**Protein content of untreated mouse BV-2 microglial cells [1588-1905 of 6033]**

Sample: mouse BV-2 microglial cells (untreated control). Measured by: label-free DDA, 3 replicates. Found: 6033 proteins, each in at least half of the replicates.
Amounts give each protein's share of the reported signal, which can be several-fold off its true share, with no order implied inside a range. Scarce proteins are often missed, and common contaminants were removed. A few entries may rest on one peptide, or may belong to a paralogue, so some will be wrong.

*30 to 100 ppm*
- Aaas (Aladin) [P58742]
- Acaca (Acetyl-CoA carboxylase 1) [Q5SWU9]
- Acsl1 (Long-chain-fatty-acid--CoA ligase 1) [P41216]
- Adss1 (Adenylosuccinate synthetase isozyme 1) [P28650]
- Afg3l2 (Mitochondrial inner membrane m-AAA protease component AFG3L2) [Q8JZQ2]
- Agps (Alkyldihydroxyacetonephosphate synthase, peroxisomal) [Q8C0I1]
- Aimp2 (Aminoacyl tRNA synthase complex-interacting multifunctional protein 2) [Q8R010]
- Akap1 (A-kinase anchor protein 1, mitochondrial) [O08715]
- Akap8 (A-kinase anchor protein 8) [Q9DBR0]
- Anxa11 (Annexin A11) [P97384]
- Ap2a1 (AP-2 complex subunit alpha-1) [P17426]
- Ap2m1 (AP-2 complex subunit mu) [P84091]
- Ap3b1 (AP-3 complex subunit beta-1) [Q9Z1T1]
- Ap3d1 (AP-3 complex subunit delta-1) [O54774]
- Arfip1 (Arfaptin-1) [G5E8V9]
- Arhgap17 (Rho GTPase-activating protein 17) [Q3UIA2]
- Arhgef2 (Rho guanine nucleotide exchange factor 2) [Q60875]
- Arih1 (E3 ubiquitin-protein ligase ARIH1) [Q9Z1K5]
- Arl3 (ADP-ribosylation factor-like protein 3) [Q9WUL7]
- Arpc5l (Actin-related protein 2/3 complex subunit 5-like protein) [Q9D898]
- Atp1a3 (Sodium/potassium-transporting ATPase subunit alpha-3) [Q6PIC6]
- Atp6ap1 (V-type proton ATPase subunit S1) [Q9R1Q9]
- Aurkaip1 (Small ribosomal subunit protein mS38) [Q9DCJ7]
- Bcl7b (B-cell CLL/lymphoma 7 protein family member B) [Q921K9]
- Bms1 (BMS1 homolog, ribosome assembly protein (Yeast)) [Q6PGF5]
- Bola2 (BolA-like protein 2) [Q8BGS2]
- Bpnt1 (3'(2'),5'-bisphosphate nucleotidase 1) [Q9Z0S1]
- Camk2d (Calcium/calmodulin-dependent protein kinase type II subunit delta) [Q6PHZ2]
- Ccar2 (Cell cycle and apoptosis regulator protein 2) [Q8VDP4]
- Cd14 (Monocyte differentiation antigen CD14) [P10810]
- Cd93 (Complement component C1q receptor) [O89103]
- Cdk7 (Cyclin-dependent kinase 7) [Q03147]
- Cep63 (Centrosomal protein of 63 kDa) [Q3UPP8]
- Cisd2 (CDGSH iron-sulfur domain-containing protein 2) [Q9CQB5]
- Clpb (Mitochondrial disaggregase) [Q60649]
- Cnih4 (Protein cornichon homolog 4) [Q9CX13]
- Cops2 (COP9 signalosome complex subunit 2) [P61202]
- Cops3 (COP9 signalosome complex subunit 3) [O88543]
- Cops6 (COP9 signalosome complex subunit 6) [O88545]
- Cops8 (COP9 signalosome complex subunit 8) [Q8VBV7]
- Coro7 (Coronin-7) [Q9D2V7]
- Cpne1 (Copine-1) [Q8C166]
- Cpsf3 (Cleavage and polyadenylation specificity factor subunit 3) [Q9QXK7]
- Cpsf7 (Cleavage and polyadenylation specificity factor subunit 7) [Q8BTV2]
- Crkl (Crk-like protein) [P47941]
- Csnk2b (Casein kinase II subunit beta) [P67871]
- Cstf1 (Cleavage stimulation factor subunit 1) [Q99LC2]
- Cstf3 (Cleavage stimulation factor subunit 3) [Q99LI7]
- Ctbp2 (C-terminal binding protein 2, isoform CRA_b) [Q91YZ2]
- Ctnnd1 (Catenin delta-1) [P30999]
- Cux1 (Homeobox protein cut-like) [H3BK24]
- Cwf19l1 (CWF19-like protein 1) [Q8CI33]
- Dad1 (Dolichyl-diphosphooligosaccharide--protein glycosyltransferase subunit DAD1) [P61804]
- Dcaf5 (DDB1- and CUL4-associated factor 5) [Q80T85]
- Dctn1 (Dynactin subunit 1) [E9Q586]
- Ddi2 (Protein DDI1 homolog 2) [A2ADY9]
- Ddx23 (DEAD (Asp-Glu-Ala-Asp) box polypeptide 23) [D3Z0M9]
- Degs1 (Sphingolipid delta(4)-desaturase DES1) [O09005]
- Dhx38 (DEAH (Asp-Glu-Ala-His) box polypeptide 38) [Q80X98]
- Dis3 (Exosome complex exonuclease RRP44) [Q9CSH3]
- Dnaaf5 (Dynein axonemal assembly factor 5) [B9EJR8]
- Dnajc13 (DnaJ heat shock protein family (Hsp40) member C13) [G3X922]
- Dnm2 (Dynamin-2) [Q3TCR7]
- Dock2 (Dedicator of cytokinesis protein 2) [Q8C3J5]
- Dynll2 (Dynein light chain 2, cytoplasmic) [Q9D0M5]
- Edc4 (Enhancer of mRNA decapping 4, isoform CRA_b) [G5E896]
- Eif2b1 (Translation initiation factor eIF2B subunit alpha) [Q99LC8]
- Eif2b2 (Translation initiation factor eIF2B subunit beta) [Q99LD9]
- Eif2b4 (Translation initiation factor eIF2B subunit delta) [Q61749]
- Eif2b5 (Translation initiation factor eIF2B subunit epsilon) [Q8CHW4]
- Elmo1 (Engulfment and cell motility protein 1) [Q8BPU7]
- Elmo2 (Engulfment and cell motility protein 2) [Q8BHL5]
- Emc1 (ER membrane protein complex subunit 1) [Q8C7X2]
- Emc2 (ER membrane protein complex subunit 2) [Q9CRD2]
- Emd (Emerin) [O08579]
- Emg1 (Ribosomal RNA small subunit methyltransferase NEP1) [O35130]
- Eno3 (Beta-enolase) [P21550]
- Enoph1 (Enolase-phosphatase E1) [Q8BGB7]
- Ergic1 (Endoplasmic reticulum-Golgi intermediate compartment protein 1) [Q9DC16]
- Exosc7 (Exosome complex exonuclease RRP42) [Q9D0M0]
- Far1 (Fatty acyl-CoA reductase 1) [Q922J9]
- Fhl3 (Four and a half LIM domains protein 3) [Q9R059]
- Fmr1 (Fragile X messenger ribonucleoprotein 1) [P35922]
- Fxr1 (RNA-binding protein FXR1) [Q61584]
- Gabpa (GA-binding protein alpha chain) [Q00422]
- Gfpt1 (Glutamine--fructose-6-phosphate aminotransferase [isomerizing] 1) [P47856]
- Gga3 (ADP-ribosylation factor-binding protein GGA3) [Q8BMI3]
- Glg1 (Golgi apparatus protein 1) [Q61543]
- Gltp (Glycolipid transfer protein) [Q9JL62]
- Gm20441 (Predicted gene 20441) [G3UYJ7]
- Gmds (GDP-mannose 4,6 dehydratase) [Q8K0C9]
- Gmfb (Glia maturation factor beta) [Q9CQI3]
- Gnaq (Guanine nucleotide-binding protein G(q) subunit alpha) [P21279]
- Gnpda1 (Glucosamine-6-phosphate deaminase 1) [O88958]
- Grb2 (Growth factor receptor-bound protein 2) [Q60631]
- Gsdmd (Gasdermin-D) [Q9D8T2]
- Gsr (Glutathione reductase, mitochondrial) [P47791]
- Gtf2b (Transcription initiation factor IIB) [P62915]
- Gusb (Beta-glucuronidase) [P12265]
- Gyg1 (Glycogenin-1) [Q9R062]
- Hacd3 (Very-long-chain (3R)-3-hydroxyacyl-CoA dehydratase 3) [Q8K2C9]
- Hmgb3 (High mobility group protein B3) [O54879]
- Hmgcl (Hydroxymethylglutaryl-CoA lyase, mitochondrial) [P38060]
- Hnrnpll (Heterogeneous nuclear ribonucleoprotein L-like) [Q921F4]
- Hras (GTPase HRas) [Q61411]
- Htra2 (Serine protease HTRA2, mitochondrial) [Q9JIY5]
- Hypk (Huntingtin-interacting protein K) [Q9CR41]
- Ifi204 (Interferon-activable protein 204) [P0DOV2]
- Ifitm2 (Interferon-induced transmembrane protein 2) [Q99J93]
- Impa2 (Inositol monophosphatase 2) [Q91UZ5]
- Ipo4 (Importin-4) [Q8VI75]
- Ivd (Isovaleryl-CoA dehydrogenase, mitochondrial) [Q9JHI5]
- Kcnab2 (Voltage-gated potassium channel subunit beta-2) [P62482]
- Khdrbs1 (KH domain-containing, RNA-binding, signal transduction-associated protein 1) [Q60749]
- Kif4 (Chromosome-associated kinesin KIF4) [P33174]
- Klhl6 (Kelch-like protein 6) [Q6V595]
- Krr1 (KRR1 small subunit processome component homolog) [Q8BGA5]
- Kyat3 (Kynurenine--oxoglutarate transaminase 3) [Q71RI9]
- Larp4b (La-related protein 4B) [Q6A0A2]
- Letm1 (Mitochondrial proton/calcium exchanger protein) [Q9Z2I0]
- Lig3 (DNA ligase 3) [P97386]
- Lipa (Lysosomal acid lipase/cholesteryl ester hydrolase) [Q9Z0M5]
- Lnpep (Leucyl-cystinyl aminopeptidase) [Q8C129]
- Lpl (Lipoprotein lipase) [P11152]
- Lta4h (Leukotriene A-4 hydrolase) [P24527]
- Luc7l3 (Luc7-like protein 3) [Q5SUF2]
- Lypla1 (Acyl-protein thioesterase 1) [P97823]
- Lyz2 (Lysozyme C-2) [P08905]
- Magt1 (Dolichyl-diphosphooligosaccharide--protein glycosyltransferase subunit MAGT1) [Q9CQY5]
- Man2b2 (Epididymis-specific alpha-mannosidase) [O54782]
- Map4 (Microtubule-associated protein 4) [P27546]
- Marchf6 (E3 ubiquitin-protein ligase MARCHF6) [Q6ZQ89]
- Mbd2 (Methyl-CpG-binding domain protein 2) [Q9Z2E1]
- Mcm8 (DNA helicase MCM8) [Q9CWV1]
- Me1 (NADP-dependent malic enzyme) [P06801]
- Memo1 (Protein MEMO1) [Q91VH6]
- Metap2 (Methionine aminopeptidase 2) [O08663]
- Mindy1 (Ubiquitin carboxyl-terminal hydrolase MINDY-1) [Q76LS9]
- Mnd1 (Meiotic nuclear division protein 1 homolog) [Q8K396]
- Mocs3 (Adenylyltransferase and sulfurtransferase MOCS3) [A2BDX3]
- Mogs (Mannosyl-oligosaccharide glucosidase) [Q80UM7]
- Mrpl28 (Large ribosomal subunit protein bL28m) [Q9D1B9]
- Mrpl37 (Large ribosomal subunit protein mL37) [Q921S7]
- Mrpl41 (Large ribosomal subunit protein mL41) [Q9CQN7]
- Mrps23 (Small ribosomal subunit protein mS23) [Q8VE22]
- Mrps9 (Small ribosomal subunit protein uS9m) [Q9D7N3]
- Msh2 (DNA mismatch repair protein Msh2) [P43247]
- Mt2 (Metallothionein-2) [P02798]
- Mtatp8 (ATP synthase F(0) complex subunit 8) [P03930]
- Mtco1 (Cytochrome c oxidase subunit 1) [P00397]
- Mtpn (Myotrophin) [P62774]
- Mtx2 (Metaxin-2) [O88441]
- Myh14 (Myosin-14) [Q6URW6]
- Naa25 (N-alpha-acetyltransferase 25, NatB auxiliary subunit) [Q8BWZ3]
- Ncbp1 (Nuclear cap-binding protein subunit 1) [Q3UYV9]
- Nceh1 (Neutral cholesterol ester hydrolase 1) [Q8BLF1]
- Ncoa5 (Nuclear receptor coactivator 5) [Q91W39]
- Ncstn (Nicastrin) [P57716]
- Ndufa8 (NADH dehydrogenase [ubiquinone] 1 alpha subcomplex subunit 8) [Q9DCJ5]
- Ndufb3 (NADH dehydrogenase [ubiquinone] 1 beta subcomplex subunit 3) [Q9CQZ6]
- Ndufv1 (NADH dehydrogenase [ubiquinone] flavoprotein 1, mitochondrial) [Q91YT0]
- Ndufv2 (NADH dehydrogenase [ubiquinone] flavoprotein 2, mitochondrial) [Q9D6J6]
- Nemf (Ribosome quality control complex subunit NEMF) [Q8CCP0]
- Ngdn (Neuroguidin) [Q9DB96]
- Nherf1 (Na(+)/H(+) exchange regulatory cofactor NHE-RF1) [P70441]
- Nit2 (Omega-amidase NIT2) [Q9JHW2]
- Nln (Neurolysin, mitochondrial) [Q91YP2]
- Nnt (NAD(P) transhydrogenase, mitochondrial) [Q61941]
- Nol9 (Polynucleotide 5'-hydroxyl-kinase NOL9) [Q3TZX8]
- Npepps (Puromycin-sensitive aminopeptidase) [Q11011]
- Nptn (Neuroplastin) [P97300]
- Nrp2 (Neuropilin-2) [O35375]
- Nubp2 (Cytosolic Fe-S cluster assembly factor NUBP2) [Q9R061]
- Nucks1 (Nuclear ubiquitous casein and cyclin-dependent kinase substrate 1) [Q80XU3]
- Numa1 (Nuclear mitotic apparatus protein 1) [E9Q7G0]
- Nup155 (Nuclear pore complex protein Nup155) [Q99P88]
- Nup37 (Nucleoporin Nup37) [Q9CWU9]
- Nup54 (Nuclear pore complex protein Nup54) [Q8BTS4]
- Nxf1 (Nuclear RNA export factor 1) [Q99JX7]
- Oas2 (2'-5'-oligoadenylate synthase 2) [E9Q9A9]
- Ostc (Oligosaccharyltransferase complex subunit OSTC) [Q78XF5]
- Ostf1 (Osteoclast-stimulating factor 1) [Q62422]
- P4ha1 (Prolyl 4-hydroxylase subunit alpha-1) [Q60715]
- Pds5a (Sister chromatid cohesion protein PDS5 homolog A) [Q6A026]
- Pdxdc1 (Pyridoxal-dependent decarboxylase domain-containing protein 1) [Q99K01]
- Pelp1 (Proline-, glutamic acid- and leucine-rich protein 1) [Q9DBD5]
- Pepd (Xaa-Pro dipeptidase) [Q11136]
- Pgp (Glycerol-3-phosphate phosphatase) [Q8CHP8]
- Phax (Phosphorylated adapter RNA export protein) [Q9JJT9]
- Pias4 (E3 SUMO-protein ligase PIAS4) [Q9JM05]
- Plekha1 (Pleckstrin homology domain-containing family A member 1) [Q8BUL6]
- Pnkp (Bifunctional polynucleotide phosphatase/kinase) [Q9JLV6]
- Pnn (Pinin) [O35691]
- Pole3 (DNA polymerase epsilon subunit 3) [Q9JKP7]
- Polr2b (DNA-directed RNA polymerase II subunit RPB2) [Q8CFI7]
- Polr2e (DNA-directed RNA polymerases I, II, and III subunit RPABC1) [Q80UW8]
- Polr2f (DNA-directed RNA polymerases I, II, and III subunit RPABC2) [P61219]
- Ppp1r2 (Protein phosphatase inhibitor 2) [Q9DCL8]
- Ppp1r7 (Protein phosphatase 1 regulatory subunit 7) [Q3UM45]
- Ppp2ca (Serine/threonine-protein phosphatase 2A catalytic subunit alpha isoform) [P63330]
- Ppp3ca (Protein phosphatase 3 catalytic subunit alpha) [P63328]
- Ppp3cb (Serine/threonine-protein phosphatase 2B catalytic subunit beta isoform) [P48453]
- Ppp3r1 (Calcineurin subunit B type 1) [Q63810]
- Ppp4c (Serine/threonine-protein phosphatase 4 catalytic subunit) [P97470]
- Ppp4r3a (Serine/threonine-protein phosphatase 4 regulatory subunit 3A) [E9Q481]
- Pqbp1 (Polyglutamine-binding protein 1) [Q91VJ5]
- Prkrip1 (PRKR-interacting protein 1) [Q9CWV6]
- Prpf31 (U4/U6 small nuclear ribonucleoprotein Prp31) [Q8CCF0]
- Prps2 (Ribose-phosphate pyrophosphokinase 2) [Q9CS42]
- Prpsap2 (Phosphoribosyl pyrophosphate synthase-associated protein 2) [Q8R574]
- Psmd9 (26S proteasome non-ATPase regulatory subunit 9) [Q9CR00]
- Psme3 (Proteasome activator complex subunit 3) [P61290]
- Psmf1 (Proteasome inhibitor PI31 subunit) [Q8BHL8]
- Psmg2 (Proteasome assembly chaperone 2) [Q9EST4]
- Ptbp3 (Polypyrimidine tract-binding protein 3) [Q8BHD7]
- Ptgs1 (Prostaglandin G/H synthase 1) [P22437]
- Pum2 (Pumilio homolog 2) [Q3UR91]
- Pura (Transcriptional activator protein Pur-alpha) [P42669]
- Purb (Transcriptional regulator protein Pur-beta) [O35295]
- Pus1 (Pseudouridylate synthase 1 homolog) [Q9WU56]
- Pwp1 (Periodic tryptophan protein 1 homolog) [Q99LL5]
- Pycr1 (Pyrroline-5-carboxylate reductase 1, mitochondrial) [Q922W5]
- Q9D937 (Uncharacterized protein C11orf98 homolog)
- Rab13 (Ras-related protein Rab-13) [Q9DD03]
- Rab22a (Ras-related protein Rab-22A) [P35285]
- Rab4b (Ras-related protein Rab-4B) [Q91ZR1]
- Rab8a (Ras-related protein Rab-8A) [P55258]
- Rab9a (Ras-related protein Rab-9A) [Q9R0M6]
- Rala (Ras-related protein Ral-A) [P63321]
- Rbm15b (Putative RNA-binding protein 15B) [Q6PHZ5]
- Rbm22 (Pre-mRNA-splicing factor RBM22) [Q8BHS3]
- Rcor1 (REST corepressor 1) [Q8CFE3]
- Rfc1 (Replication factor C subunit 1) [P35601]
- Ripor2 (Rho family-interacting cell polarization regulator 2) [Q80U16]
- Rpl7l1 (Large ribosomal subunit protein uL30-like 1) [Q9D8M4]
- Rpp30 (Ribonuclease P protein subunit p30) [O88796]
- Rprd1b (Regulation of nuclear pre-mRNA domain-containing protein 1B) [Q9CSU0]
- Rps6ka3 (Ribosomal protein S6 kinase alpha-3) [P18654]
- Runx2 (Runt-related transcription factor) [F8WHN7]
- Rwdd4 (RWD domain-containing protein 4) [Q9CPR1]
- Safb (Scaffold attachment factor B1) [D3YXK2]
- Sar1b (Small COPII coat GTPase SAR1B) [Q9CQC9]
- Scarb2 (Lysosome membrane protein 2) [O35114]
- Scfd1 (Sec1 family domain-containing protein 1) [Q8BRF7]
- Scly (Selenocysteine lyase) [Q9JLI6]
- Sdhaf4 (Succinate dehydrogenase assembly factor 4, mitochondrial) [Q8BTE0]
- Sec13 (Protein SEC13 homolog) [Q9D1M0]
- Sec23ip (SEC23-interacting protein) [G3X928]
- Sec63 (Translocation protein SEC63 homolog) [Q8VHE0]
- Senp3 (Sentrin-specific protease 3) [Q9EP97]
- Sept2 (Septin-2) [E9Q3V6]
- Sik2 (Serine/threonine-protein kinase SIK2) [Q8CFH6]
- Slc16a1 (Monocarboxylate transporter 1) [P53986]
- Slc25a24 (Mitochondrial adenyl nucleotide antiporter SLC25A24) [Q8BMD8]
- Slc37a2 (Glucose-6-phosphate exchanger SLC37A2) [Q9WU81]
- Slc44a2 (Choline transporter-like protein 2) [Q8BY89]
- Slco4a1 (Solute carrier organic anion transporter family member 4A1) [Q8K078]
- Smn1 (Survival motor neuron protein) [P97801]
- Smyd5 (Protein-lysine N-trimethyltransferase SMYD5) [Q3TYX3]
- Snf8 (Vacuolar-sorting protein SNF8) [Q9CZ28]
- Snx12 (Sorting nexin-12) [O70493]
- Snx27 (Sorting nexin-27) [Q3UHD6]
- Snx9 (Sorting nexin-9) [Q91VH2]
- Sp100 (Nuclear autoantigen Sp-100) [Q8C405]
- Spart (Spartin) [Q8R1X6]
- Srpk1 (SRSF protein kinase 1) [O70551]
- Srpra (Signal recognition particle receptor subunit alpha) [Q9DBG7]
- Srrm1 (Serine/arginine repetitive matrix protein 1) [Q52KI8]
- Steap3 (Metalloreductase STEAP3) [A0A0R4J1G9]
- Stom (Stomatin) [P54116]
- Supt5h (Transcription elongation factor SPT5) [O55201]
- Swi5 (DNA repair protein SWI5 homolog) [A0A0A0MQ99]
- Syne2 (Nesprin-2) [Q6ZWQ0]
- Tbcb (Tubulin-folding cofactor B) [Q9D1E6]
- Tcerg1 (Transcription elongation regulator 1) [Q8CGF7]
- Tchp (Trichoplein keratin filament-binding protein) [Q3TVW5]
- Tdrkh (Tudor and KH domain-containing protein) [Q80VL1]
- Thoc1 (THO complex subunit 1) [Q8R3N6]
- Tial1 (Nucleolysin TIAR) [P70318]
- Timm8a1 (Mitochondrial import inner membrane translocase subunit Tim8 A) [Q9WVA2]
- Tm9sf4 (Transmembrane 9 superfamily member 4) [Q8BH24]
- Tmem230 (Transmembrane protein 230) [Q8CIB6]
- Tmem9b (Transmembrane protein 9B) [Q9JJR8]
- Tmx2 (Thioredoxin-related transmembrane protein 2) [Q9D710]
- Tns3 (Tensin-3) [Q5SSZ5]
- Tomm7 (Mitochondrial import receptor subunit TOM7 homolog) [Q9D173]
- Tor1aip1 (Torsin-1A-interacting protein 1) [Q921T2]
- Tpx2 (Targeting protein for Xklp2) [A2APB8]
- Trim25 (E3 ubiquitin/ISG15 ligase TRIM25) [Q61510]
- Trip12 (E3 ubiquitin-protein ligase TRIP12) [G5E870]
- Trir (Telomerase RNA component interacting RNase) [Q9D735]
- Tsc22d4 (TSC22 domain family protein 4) [Q9EQN3]
- Tspan3 (Tetraspanin-3) [Q9QY33]
- Tsr2 (Pre-rRNA-processing protein TSR2 homolog) [Q8C8T8]
- Ttc1 (Tetratricopeptide repeat protein 1) [Q91Z38]
- Ttc27 (Tetratricopeptide repeat protein 27) [Q8CD92]
- Ttf1 (Transcription termination factor 1) [Q62187]
- Ubac2 (Ubiquitin-associated domain-containing protein 2) [Q8R1K1]
- Ube2e3/Ube2e2 (Ubiquitin-conjugating enzyme E2 E3) [P52483]
- Ube2s (Ubiquitin-conjugating enzyme E2 S) [Q921J4]
- Ube2v2 (Ubiquitin-conjugating enzyme E2 variant 2) [Q9D2M8]
- Ube4b (Ubiquitin conjugation factor E4 B) [Q9ES00]
- Ubr2 (E3 ubiquitin-protein ligase UBR2) [Q6WKZ8]
- Uqcrb (Cytochrome b-c1 complex subunit 7) [Q9D855]
- Urod (Uroporphyrinogen decarboxylase) [P70697]
- Utp14b (U3 small nucleolar RNA-associated protein 14 homolog B) [Q6EJB6]
- Utp6 (U3 small nucleolar RNA-associated protein 6 homolog) [Q8VCY6]
- Vamp3 (Vesicle-associated membrane protein 3) [P63024]
- Vps4b (Vacuolar protein sorting-associated protein 4B) [P46467]
- Vwa5a (von Willebrand factor A domain-containing protein 5A) [Q99KC8]
- Wasf2 (Actin-binding protein WASF2) [Q8BH43]
- Wdr18 (WD repeat-containing protein 18) [Q4VBE8]
- Wdr5 (WD repeat-containing protein 5) [P61965]
- Wdr74 (WD repeat-containing protein 74) [Q8VCG3]
- Xaf1 (XIAP-associated factor 1) [Q5NBU8]
- Xylb (Xylulose kinase) [Q3TNA1]
- Zbtb10 (Zinc finger and BTB domain-containing 10) [E9Q8X5]
- Znf800 (Zinc finger protein 800) [Q0VEE6]